# Isca2 (Iron-sulfur cluster assembly 2 homolog, mitochondrial) in Mus musculus

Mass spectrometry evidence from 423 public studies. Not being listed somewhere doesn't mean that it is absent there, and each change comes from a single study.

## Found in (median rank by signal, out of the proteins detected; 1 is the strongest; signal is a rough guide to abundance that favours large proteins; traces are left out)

* orthotopic ovarian tumor — #220 of 930 (1 study)
* right ventricle — #650 of 4800 (4 studies, 610 to 1100)
* left ventricle — #710 of 4700 (6 studies, 350 to 1100)
* renal proximal tubule cells — #680 of 2000 (1 study)
* left atrium — #1100 of 5500 (1 study)
* heart infarct border zone — #840 of 2900 (1 study)
* C2C12 myotubes — #990 of 3800 (3 studies, 900 to 2100)
* right atrium — #1200 of 5500 (1 study)
* brown adipose tissue — #1100 of 4500 (10 studies, middle half 900 to 1500)
* cardiomyocytes — #700 of 1800 (3 studies, 590 to 1100)
* hepatoma cells — #1500 of 8600 (1 study)
* gonadal adipose tissue — #1400 of 6400 (1 study)
* heart — #1000 of 3500 (34 studies, middle half 620 to 1300)
* hepatocytes — #1100 of 3900 (5 studies, 410 to 4600)
* nucleus accumbens — #1300 of 5400 (1 study)
* astrocytes — #1500 of 6800 (2 studies, 750 to 2200)
* splenic red pulp macrophages — #1400 of 6400 (1 study)
* heart left ventricle — #1100 of 3500 (4 studies, 710 to 1600)
* soleus muscle — #1300 of 4500 (6 studies, 480 to 2400)
* adipose tissue — #1600 of 6500 (1 study)
* sperm — #1300 of 4200 (3 studies, 1000 to 2600)
* skeletal muscle fibers — #940 of 1800 (1 study)
* Purkinje cells — #1100 of 2600 (1 study)
* reticulocytes — #1000 of 2000 (1 study)
* mini-oocytes — #1800 of 6000 (1 study)
* pancreatic islets — #1800 of 5900 (5 studies, 570 to 4700)
* MIN6 cells — #2200 of 8300 (1 study)
* mixed forebrain culture — #1400 of 3300 (1 study)
* RAW264.7 cells — #1300 of 2800 (3 studies, 1100 to 2300)
* large intestine — #2200 of 7300 (1 study)
* spinal cord — #1800 of 5400 (2 studies, 1500 to 2200)
* gonadal white adipocytes — #2200 of 7600 (1 study)
* femur — #2000 of 6200 (1 study)
* diaphragm — #2000 of 6100 (1 study)
* gastrocnemius muscle — #1600 of 4100 (3 studies, 1300 to 2600)
* cortex — #1700 of 4200 (3 studies, 1200 to 2300)
* GT1-7 cells — #1700 of 4200 (1 study)
* tibialis anterior muscle — #1400 of 3000 (1 study)
* neural retina — #2000 of 6200 (2 studies, 2000 to 2100)
* ventral tegmental area — #1500 of 3200 (1 study)
* hypothalamus — #2000 of 6200 (6 studies, 1500 to 2400)
* pancreatic cancer organoids — #1900 of 5100 (1 study)
* peritoneal macrophages — #2200 of 6800 (1 study)
* cerebellum — #2100 of 6000 (7 studies, 1700 to 3600)
* glomerulus — #2100 of 6200 (4 studies, 1100 to 3800)
* intestine — #2400 of 7800 (2 studies, 1900 to 2900)
* skeletal muscle — #1700 of 3700 (11 studies, middle half 1400 to 1800)
* liver-recruited macrophages — #1900 of 4600 (1 study)
* microglia — #2100 of 6000 (7 studies, 1500 to 4900)
* kidney — #2100 of 5800 (18 studies, middle half 2000 to 2500)
* pancreatic cancer cells — #2400 of 7100 (1 study)
* pelvis — #2200 of 6100 (1 study)
* rectus femoris muscle — #1500 of 2700 (1 study)
* dentate gyrus — #1800 of 3800 (2 studies, 1700 to 1900)
* testis — #2500 of 7200 (5 studies, 270 to 4900)
* colon epithelium (Mus musculus with Citrobacter rodentium) — #2300 of 6300 (1 study)
* sublingual gland — #1900 of 3900 (1 study)
* subcutaneous white adipose tissue — #2300 of 6100 (3 studies, 1400 to 2400)
* neuroblastoma tumor — #2700 of 8200 (2 studies, 2300 to 3200)
* submandibular gland — #1900 of 3900 (1 study)
* retina — #2100 of 4600 (6 studies, 1900 to 2200)
* olfactory bulb — #2100 of 4800 (2 studies, 1700 to 2500)
* forearm bone — #2400 of 6400 (1 study)
* cardiac outflow tract — #2500 of 6200 (1 study)
* brain — #2400 of 5800 (30 studies, middle half 1900 to 3000)
* activated CD4+ T cells — #2100 of 4600 (2 studies, 1800 to 2500)
* frontal cortex — #2300 of 5400 (2 studies, 2000 to 2700)
* naive CD4+ T cells — #2000 of 4200 (2 studies, 1700 to 2400)
* liver — #2300 of 5300 (62 studies, middle half 1800 to 2900)
* mIMCD-3 cells — #2300 of 5100 (2 studies, 2200 to 2300)
* hematopoietic progenitor cells — #2600 of 6600 (1 study)
* intestinal crypts — #2000 of 4100 (1 study)
* intestinal epithelial cells — #2700 of 7300 (1 study)
* alveolar macrophages — #2100 of 4000 (1 study)
* jejunum — #2900 of 7600 (2 studies, 2500 to 3200)
* embryonic cerebral cortex — #2600 of 6200 (2 studies, 2500 to 2700)
* hippocampus — #2400 of 5100 (22 studies, middle half 2000 to 2800)
* CD8+ T cells — #2700 of 6800 (10 studies, middle half 2200 to 3600)
* cortical cultures — #2200 of 4200 (1 study)
* dorsal root ganglion — #3000 of 7900 (3 studies, 2400 to 3900)
* thalamus — #3200 of 8800 (1 study)
* spinal cord stem cell cultures — #3000 of 7700 (1 study)
* mast cells — #2800 of 6600 (1 study)
* spleen — #3000 of 7500 (9 studies, middle half 2100 to 3100)
* brain endothelial cells — #2600 of 5500 (3 studies, 2000 to 2700)
* bone marrow — #3000 of 7600 (2 studies, 2600 to 3500)
* cerebral cortex — #2800 of 6500 (10 studies, middle half 2100 to 3000)
* cortical cultures (Mus musculus with Human alphaherpesvirus 1) — #2200 of 4100 (1 study)
* lung fibroblasts — #3000 of 7100 (1 study)
* striatum — #2900 of 6500 (5 studies, 1900 to 4900)
* stomach — #3100 of 7700 (3 studies, 2300 to 4600)
* spleen T cells — #2100 of 3300 (1 study)
* spinal cord neural stem cells — #2600 of 5400 (1 study)
* epididymal white adipose tissue — #2800 of 6200 (3 studies, 2200 to 3500)
* NIH-3T3 cells — #2500 of 4800 (2 studies, 1100 to 3900)
* aorta — #2400 of 4200 (2 studies, 2000 to 2800)
* forebrain — #3300 of 7600 (1 study)
* hippocampal neurons — #3200 of 7300 (2 studies, 2600 to 3800)
* fetal liver HSPCs — #2300 of 3800 (1 study)
* CGR8 cells — #2900 of 6000 (1 study)
* muscle — #2300 of 3500 (1 study)
* lineage-negative bone marrow cells — #2400 of 4000 (1 study)
* embryonic stem cells — #3000 of 6400 (7 studies, 1000 to 4200)
* corpus callosum — #2700 of 5100 (2 studies, 2600 to 2900)
* C2C12 cells — #3000 of 6100 (2 studies, 2700 to 3300)
* colon epithelial cells — #3200 of 6800 (3 studies, 2400 to 5200)
* Hepa 1-6 cells — #3000 of 6100 (2 studies, 2400 to 3600)
* prefrontal cortex — #3100 of 6300 (2 studies, 2200 to 4000)
* sciatic nerve — #3200 of 6700 (4 studies, 2500 to 3600)
* pancreatic epithelial cells — #2900 of 5400 (1 study)
* lung tumor — #2900 of 5500 (1 study)
* T cells — #3200 of 6800 (2 studies, 2500 to 4000)
* Th2 cells — #3400 of 7200 (1 study)
* Neuro-2a cells — #3400 of 6900 (3 studies, 2000 to 3500)
* peritoneal exudate cells — #2800 of 4700 (1 study)
* BV-2 cells — #3400 of 7100 (2 studies, 3200 to 3600)
* immortalized bone marrow-derived macrophages — #2800 of 4600 (2 studies, 2100 to 3500)
* ovary — #3400 of 6900 (2 studies, 3300 to 3500)
* pluripotent stem cells — #3500 of 7000 (1 study)
* kidney tubules — #3200 of 6100 (2 studies, 3100 to 3400)
* kidney glomerulus — #3900 of 8800 (1 study)
* thymus — #3800 of 7900 (2 studies, 3700 to 3900)
* preCFU-E bone marrow progenitors — #2800 of 4400 (1 study)
* liver sinusoidal endothelial cells — #3500 of 6500 (1 study)
* calvaria — #2900 of 4600 (1 study)
* lung — #3700 of 7400 (8 studies, middle half 3100 to 4400)
* primary myoblasts — #3100 of 5000 (2 studies, 2800 to 3400)
* round spermatids — #3600 of 7000 (1 study)
* cytotoxic T cells — #3600 of 6700 (4 studies, 3000 to 4300)
* cortical neurons — #3400 of 5800 (6 studies, 2100 to 4400)
* B cells — #3100 of 4700 (2 studies, 2400 to 3700)
* MH22a cells — #3500 of 6300 (1 study)
* activated B cells — #3900 of 7800 (2 studies, 3600 to 4300)
* peritoneal mast cells — #3100 of 4700 (1 study)
* CD4+ T cells — #3600 of 6600 (6 studies, 2700 to 4400)
* blood progenitor cells — #4100 of 8300 (1 study)
* MutuDC cells — #3700 of 6400 (1 study)
* glomeruli — #4500 of 9700 (1 study)
* podocytes — #4000 of 7400 (1 study)
* gastruloids — #3300 of 5000 (1 study)
* colon — #4400 of 8800 (3 studies, 3400 to 4400)
* embryonic fibroblasts — #3800 of 6700 (8 studies, middle half 3600 to 4400)
* Ba/F3 cells — #3300 of 4900 (1 study)
* small intestine — #4000 of 6900 (1 study)
* spermatocytes — #4000 of 7000 (1 study)
* neural stem cells — #4000 of 6500 (2 studies, 2200 to 5800)
* muscle stem cells — #4200 of 6900 (1 study)
* NSC-34 cells — #4100 of 6300 (1 study)
* bone marrow-derived macrophages — #4400 of 7200 (2 studies, 4200 to 4600)
* IMG microglial cells — #4600 of 7700 (2 studies, 4500 to 4600)
* paw skin — #4300 of 6900 (2 studies, 4200 to 4500)
* somites — #4600 of 7800 (1 study)
* spermatogonia — #4500 of 7300 (1 study)
* subcutaneous adipose tissue — #5000 of 8700 (1 study)
* posterior presomitic mesoderm — #4800 of 7800 (1 study)
* visceral adipose tissue — #5100 of 8700 (1 study)
* embryo head — #4700 of 7400 (1 study)
* anterior presomitic mesoderm — #4900 of 7800 (1 study)
* cortical astrocytes — #4600 of 6500 (1 study)
* cultured microglia — #4800 of 7000 (1 study)
* lymph node T cells — #4800 of 7000 (1 study)
* ML-1 cells — #4900 of 7100 (1 study)
* spinal cord macrophages — #5600 of 8400 (1 study)

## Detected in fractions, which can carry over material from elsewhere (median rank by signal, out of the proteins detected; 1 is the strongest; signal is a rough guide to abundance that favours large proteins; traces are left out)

* heart, mitochondria — #460 of 2400 (2 studies, 420 to 500)
* brain and spinal cord, myelin — #660 of 4400 (1 study)
* brown adipose tissue, mitochondria — #560 of 2900 (2 studies, 400 to 730)
* brain microvessels, microvascular fragments — #1300 of 9100 (1 study)
* brain, mitochondria — #850 of 3100 (1 study)
* kidney, nuclear extract — #1400 of 7200 (1 study)

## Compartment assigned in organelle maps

* mitochondrion — cortical neurons, primary neurons, liver, E14TG2a cells

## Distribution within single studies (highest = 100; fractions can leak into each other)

* kidney 100, lung 21, thymus 10
* BV-2 cells 100, cultured microglia 38, microglia 29
* heart 100, skeletal muscle 38, liver 26, kidney 22, down to lung 4
* dorsal spinal cord 100, dorsal root ganglion 67, sciatic nerve 43, paw skin 25
* fractions of 4T1 cells: motile vesicles 100, blebbisomes 26, 2800 g pellet 11, large extracellular vesicles 5, down to small extracellular vesicles 1

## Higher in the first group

* TLR9 ligand added vs none, in wild-type B cells stimulated with anti-IgM and anti-CD40, in splenic CD23+ B cells from mice, purified and stimulated in vitro: 1.3× (n=4)
* TLR9 ligand added vs none, in Rock1 knockout B cells stimulated with anti-IgM and anti-CD40, in splenic CD23+ B cells from mice, purified and stimulated in vitro: 1.3× (n=4)
* blastocyst vs full-grown oocyte, in blastocysts from C57BL/6J female x PWK/PhJ male mice, cultured in vitro from 8-cell embryos vs full-grown oocytes of C57BL/6J female mice: quantified only in Blastocyst (n=2)
* 4 weeks vs 1 week of age, in brain of C57BL/6J mice: 1.8× (n=9)
* 12 weeks high-fat diet vs chow diet, in wild type, in brown adipose tissue of mice: 1.7× (n=4)
* Ant2 knockout vs wild type, in CD8 T cells from spleen of mice: quantified only in Ant2 knockout (n=5)
* CYLD-deficient vs wild-type, day 3 of reprogramming, in mouse embryonic fibroblasts and early iPSC colonies during reprogramming with Yamanaka factors: 1.6× (n=3)
* high-fat diet-induced obesity vs chow-fed control, in inguinal white adipose tissue of adult male C57BL/6J mice: 2× (n=5)
* 4 weeks vs 1 week of age, in kidney of C57BL/6J mice: 1.9× (n=10)
* DEN-induced tumor vs saline-treated liver, in mitochondria isolated from liver of adult C3H/HeJ mice: 2.1× (n=8)
* IMT vs vehicle, both on a chow diet, in liver tissue of adult male C57BL/6N mice on a chow diet: 1.7× (n=3)
* IMT vs vehicle, both on a high-fat diet, in liver tissue of adult male C57BL/6N mice on a high-fat diet: 1.6× (n=3)
* liver-specific Lonp1 knockout vs wild type, in liver of mice: 2.4× (n=3)
* hepatocyte-specific Atg7 knockout vs control, in cytoplasmic fraction of livers from 3-month-old C57BL/6 mice: 2×
* 4F mini-oocytes (day 21) vs in vivo fully grown oocytes, in oocyte-like cells (mini-oocytes) induced in culture from mouse embryonic stem cells vs fully grown oocytes collected from ovaries of mice: 6× (n=3)
* 8F mini-oocytes (day 21) vs in vivo fully grown oocytes, in oocyte-like cells (mini-oocytes) induced in culture from mouse embryonic stem cells vs fully grown oocytes collected from ovaries of mice: 5.1× (n=3)
* CpG vs mock, in MutuDC dendritic cell line from mouse: 1.5× (n=3)
* Mfn2 knockout vs control, at 8 weeks, in YFP-high sorted Purkinje neurons of mice: 2.1× (n=3)
* old vs young, in back skin of mice: 1.3× (n=4)
* cold (5 °C) vs thermoneutral (30 °C), 3 weeks, in subcutaneous white adipose tissue of male C57BL/6J mice: 2.4× (n=5)

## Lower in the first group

* anti-CD40 + IL-4 (40 h) vs naive, in B cells purified from lymph nodes of adult C57BL/6 mice: 2.2× (n=3)
* anti-IgM + IL-4 (40 h) vs naive, in B cells purified from lymph nodes of adult C57BL/6 mice: 1.6× (n=3)
* Compound 27 Elovl1 inhibitor (7 days) vs vehicle, in membrane fraction of bone marrow cells from INR leukemic mice co-cultured with bone marrow endothelial cells: 1.7× (n=3)
* wild-type C. rodentium-attached cells (6 dpi) vs uninfected, in EpCAM+ colonic epithelial cells sorted from distal colon of C57BL/6 mice: 1.4× (n=3)
* Usp30 knockout vs wild type, IL-2 maintained, in in vitro activated cytotoxic T lymphocytes from mouse, maintained in IL-2: 3.2× (n=4)
* Usp30 knockout vs wild type, both restimulated with anti-CD3 for 4.5 h, in in vitro activated cytotoxic T lymphocytes from mouse, maintained in IL-2: 3.4× (n=4)
* Usp30 knockout vs wild type, both restimulated with anti-CD3 for 4.5 h plus cycloheximide, in in vitro activated cytotoxic T lymphocytes from mouse, maintained in IL-2: 4.6× (n=4)
* 48 h of epiblast-like cell induction vs untreated, in mouse embryonic stem cells (E14TG2a) differentiated towards epiblast-like cells: 1.7× (n=4)
* 96 h vs 0 h, in mouse embryonic stem cell-derived gastruloids: quantified only in 0 h (n=3)
* medium from Atg7 knockout adipocytes vs medium from wild type adipocytes, both on high-fat diet, in medium conditioned for 24 h by gonadal white adipose tissue adipocytes from high-fat-diet-fed mice: 1.7× (n=4)
* 450 mOsm/l medium vs 350 mOsm/l control, both at 37 °C, in quiescent primary lung fibroblasts from mice, grown to confluence in culture: 1.3× (n=2)
* low arginine vs normal arginine medium, both with GCN2iB, in mouse MBEC4 brain microvascular endothelial cells: 1.9× (n=3)
* Ndufs4 knockout vs non-targeting control, in allograft tumors of mouse melanoma cells grown in C57BL/6 mice: 1.4× (n=4)
* E15.5 vs E14, in neocortex lysate of CD-1 mice: 1.5× (n=3)
* valinomycin vs vehicle, in mouse NIH-3T3 fibroblasts: quantified only in DMSO control (n=3)
* postnatal day 5 vs day 2, in oocytes isolated from mouse ovaries: 2.5× (n=6)
* 24 h 2D culture of primary hepatocytes vs whole liver, in primary hepatocytes isolated from liver of adult male C57BL/6NTac mice and 2D-cultured vs liver of adult male C57BL/6NTac mice: 1.9× (n=8)
* Pkp2 conditional knockout vs control, in right ventricle of mice: 1.4× (n=5)

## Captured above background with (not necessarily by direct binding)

* DBT antibody IP vs IgG IP, wild-type mice, in anti-DBT immunoprecipitates from heart lysates of mice: quantified only in DBT IP WT (n=3)

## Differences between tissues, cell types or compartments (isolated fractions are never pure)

* MoVes vs small EVs, in extracellular vesicles from mouse 4T1 breast cancer cells: 80× higher (n=3)
* MoVes vs large EVs, in extracellular vesicles from mouse 4T1 breast cancer cells: 18× higher (n=3)
* MDVs vs parental mitochondria, PINK1 wild-type, in Mus musculus brain: 4× higher (n=3)
* kidney vs liver, ZT4, in Mus musculus nuclear extract: 1.8× higher (n=3)
* kidney vs liver, ZT7, in Mus musculus nuclear extract: 4.1× higher (n=3)
* liver vs brain, in Mus musculus: 1.6× lower (n=2)
* lung vs kidney, in Mus musculus: 5.1× lower (n=3)
* outer nuclear layer vs photoreceptor segments, in control mice, in Mus musculus: 2.3× lower (n=6)
* epithelial cell-enriched fraction vs whole jejunum tissue, in Mus musculus: 1.9× higher (n=9)